# cot-3 (Elongation factor 2) in Neurospora crassa [Q96X45]

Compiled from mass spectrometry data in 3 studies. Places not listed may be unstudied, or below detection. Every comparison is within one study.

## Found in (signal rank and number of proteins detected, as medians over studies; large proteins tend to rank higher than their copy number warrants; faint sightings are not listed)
  conidia [#4 of 3600 (1 study)]
  mycelium [#5 of 3600 (1 study)]
  cultured cells [#5 of 3200 (2 studies, 4 to 6)]